Title: Caenorhabditis elegans clec-62 (C-type LECtin)

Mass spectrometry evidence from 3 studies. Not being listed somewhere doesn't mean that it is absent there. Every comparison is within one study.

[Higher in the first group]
- UV-B (60 mJ/cm2, 6 h) vs mock treatment — whole L1 larvae of Caenorhabditis elegans (wild type N2) — 16-fold (n=5)
- day 15 vs day 1 of adulthood, wild type — whole adult C. elegans worms — 2.8-fold (n=4)
- adult day 12 vs adult day 2, both control RNAi — whole adult Caenorhabditis elegans worms fed E. coli HT115 — 6.4-fold (n=5)

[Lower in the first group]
- tif-1A RNAi vs control RNAi at adult day 12 — whole adult Caenorhabditis elegans worms fed E. coli HT115 — 3.5-fold (n=5)